## Rattus norvegicus Electron transfer flavoprotein subunit beta (Etfb)

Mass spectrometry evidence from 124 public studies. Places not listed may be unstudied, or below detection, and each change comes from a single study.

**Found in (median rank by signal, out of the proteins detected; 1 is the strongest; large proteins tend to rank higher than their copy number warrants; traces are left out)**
kidney tubules | rank 32 of 5900 (1 study)
glomerulus | rank 48 of 6200 (1 study)
left ventricle | rank 58 of 5400 (1 study)
right ventricle | rank 58 of 3200 (2 studies, 52 to 63)
right atrium | rank 81 of 5700 (1 study)
left atrium | rank 88 of 5600 (1 study)
kidney | rank 70 of 2900 (5 studies, 24 to 150)
atrial cardiomyocytes | rank 96 of 4400 (1 study)
heart left ventricle | rank 80 of 3000 (6 studies, 17 to 180)
liver | rank 82 of 3000 (14 studies, middle half 69 to 110)
heart | rank 74 of 2100 (14 studies, middle half 62 to 120)
heart ventricle | rank 81 of 2100 (1 study)
liver microtissues | rank 53 of 880 (1 study)
oligodendrocyte precursor cells | rank 140 of 3400 (1 study)
muscle | rank 94 of 1400 (1 study)
cardiomyocytes | rank 160 of 3500 (4 studies, 68 to 260)
primary hepatocytes | rank 130 of 2200 (1 study)
R28 cells | rank 210 of 4200 (1 study)
NR8383 macrophages | rank 150 of 1300 (1 study)
NR8383 cells | rank 260 of 3700 (2 studies, 140 to 370)
skeletal muscle | rank 220 of 2600 (2 studies, 160 to 290)
trigeminal ganglion | rank 310 of 4800 (1 study)
tibialis anterior muscle | rank 120 of 640 (1 study)
submandibular gland | rank 320 of 4700 (1 study)
cerebellar white matter | rank 330 of 4900 (1 study)
cochlea | rank 220 of 2000 (1 study)
cerebellum molecular layer | rank 370 of 5100 (1 study)
prostate | rank 320 of 3900 (1 study)
Sertoli cells | rank 370 of 4400 (1 study)
plantaris muscle | rank 180 of 1100 (1 study)
colon | rank 240 of 1800 (1 study)
bone marrow mesenchymal stromal cells | rank 510 of 7300 (1 study)
lateral septum | rank 370 of 3800 (1 study)
gastrocnemius muscle | rank 130 of 400 (1 study)
medial prefrontal cortex | rank 450 of 4500 (1 study)
primitive heart tube | rank 590 of 7100 (1 study)
spinal cord | rank 570 of 5500 (4 studies, 500 to 930)
INS-1E cells | rank 690 of 6300 (2 studies, 480 to 900)
INS-1 832/13 cells | rank 510 of 3200 (1 study)
cardiomyocyte-neuron co-culture | rank 450 of 2500 (1 study)
nucleus accumbens | rank 700 of 5900 (2 studies, 370 to 1000)
lung | rank 670 of 5100 (3 studies, 620 to 680)
cardiac fibroblasts | rank 500 of 2800 (1 study)
visual cortex | rank 420 of 1900 (1 study)
neurointermediate lobe of pituitary | rank 850 of 7400 (2 studies, 600 to 1100)
spleen | rank 510 of 2600 (1 study)
cultured neuronal cells | rank 790 of 6300 (1 study)
cerebral cortex | rank 660 of 3900 (1 study)
thymus | rank 720 of 3800 (1 study)
INS-1 cells | rank 840 of 5000 (1 study)
astrocytes | rank 580 of 2200 (2 studies, 460 to 690)
hippocampus | rank 800 of 4200 (10 studies, middle half 700 to 880)
medial amygdala | rank 870 of 4500 (1 study)
frontal cortex | rank 1000 of 5800 (2 studies, 340 to 1700)
heart primordium | rank 1100 of 7200 (1 study)
C6 cells | rank 440 of 1100 (2 studies, 400 to 490)
RCS cells | rank 800 of 3400 (1 study)
skin | rank 400 of 780 (1 study)
brain | rank 800 of 3000 (8 studies, middle half 520 to 930)
neocortex | rank 840 of 3300 (1 study)
testis | rank 850 of 3000 (4 studies, 570 to 1100)
ovary | rank 770 of 2400 (1 study)
spermatocytes | rank 1100 of 4300 (1 study)
spinal dorsal horn | rank 690 of 1700 (1 study)
PC12 cells | rank 1100 of 3700 (2 studies, 510 to 1600)
cortical neurons | rank 1000 of 3300 (2 studies, 910 to 1100)
cerebrospinal fluid | rank 570 of 990 (1 study)
spermatids | rank 1300 of 4200 (1 study)
bronchoalveolar lavage fluid | rank 750 of 1100 (1 study)

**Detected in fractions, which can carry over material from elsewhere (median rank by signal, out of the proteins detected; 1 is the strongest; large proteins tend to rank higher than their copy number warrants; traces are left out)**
cardiomyocytes, membranes and myofilaments | rank 100 of 1500 (1 study)
right ventricle, mitochondria | rank 150 of 2500 (1 study)
heart, mitochondria | rank 97 of 790 (1 study)
kidney, mitochondria | rank 130 of 810 (1 study)
INS-1E cells, membranes | rank 480 of 9300 (1 study)
outer renal cortex, depleted of abundant proteins | rank 230 of 1500 (1 study)
prefrontal cortex, cytosol | rank 270 of 1200 (2 studies)
juxtamedullary renal cortex, depleted of abundant proteins | rank 360 of 1500 (1 study)
hippocampus, synaptosomes | rank 450 of 2100 (1 study)
striatum, membranes | rank 540 of 2400 (1 study)
cultured neurons, membranes | rank 580 of 2300 (1 study)
prefrontal cortex, synaptosomes | rank 530 of 1800 (1 study)
frontal cortex, synaptosomes | rank 1100 of 6700 (1 study)
liver, microsomes | rank 1300 of 5400 (1 study)
INS-1E cells, nucleus | rank 2800 of 9300 (1 study)

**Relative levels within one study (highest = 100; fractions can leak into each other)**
left ventricle 100, right ventricle 94, right atrium 55, left atrium 48
heart 100, liver 54, skeletal muscle 30, kidney 30, down to testis 2
kidney 100, skeletal muscle 45, lung 14, testis 8
liver 100, kidney 72, brain 11, testis 8
fractions of INS-1E cells: membranes 100, whole 49, nucleus 12, cytoplasm 1

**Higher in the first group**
angiotumoroids of primary rat breast tumor cells co-cultured with adipose-derived microvascular fragments in low-attachment culture vs spheroids of primary rat breast tumor cells grown in low-attachment culture; angiotumoroid (tumor cells plus microvascular fragments) vs tumor cell spheroid: 1.7x (n=4)
membrane-enriched fraction of rat L6 myoblast cell line differentiated into myotubes; 3 days of differentiation vs undifferentiated myoblasts: 1.9x (n=3)
membrane-enriched fraction of rat L6 myoblast cell line differentiated into myotubes; 7-day myotubes vs undifferentiated myoblasts: 3x (n=3)
rat RCS chondrosarcoma cells; Torin1 vs untreated, wild type: 1.6x (n=4)

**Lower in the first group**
neonatal rat ventricular myocytes in culture; Tbx18 transduction vs GFP transduction: 1.4x (n=5)
secreted proteins in the culture medium of rat PC12 cells; VAMP7 knockout vs wild type: 3.7x (n=3)

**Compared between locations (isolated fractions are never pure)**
Rattus norvegicus; brain vs liver: 8.1x lower (n=3)
Rattus norvegicus; cardiac fibroblasts vs cardiomyocytes: 3.3x lower (n=3)
femoral bone tissue of rats; defect callus with scaffold vs contralateral bone, diabetic rats, 21 days: 1.4x higher (n=4)
Rattus norvegicus INS-1E cells; cytoplasm vs total lysate: 55x lower (n=3)
Rattus norvegicus INS-1E cells; membrane fraction vs total lysate: 1.7x higher (n=3)
Rattus norvegicus INS-1E cells; nucleus vs total lysate: 4.4x lower (n=3)
Rattus norvegicus; kidney vs lung: 8.6x higher (n=8, technical repeats)
Rattus norvegicus; tubules vs glomeruli, after ex vivo perifusion: 2.3x higher (n=3)
heart tissue of rats; left atrium vs left ventricle: 2x lower (n=3)
Rattus norvegicus; liver vs brain: 16x higher (n=8, technical repeats)
Rattus norvegicus; lung vs kidney: 7.8x lower (n=4)
heart tissue of rats; right atrium vs right ventricle: 1.7x lower (n=3)
Rattus norvegicus; skeletal muscle vs heart: 2.7x lower (n=8, technical repeats)
Rattus norvegicus; leg muscle vs kidney: 2x lower (n=4)
Rattus norvegicus; testis vs liver, both fresh frozen: 13x lower (n=4)
Rattus norvegicus; testis vs kidney: 12x lower (n=4)
Rattus norvegicus; testis vs liver: 12x lower (n=3)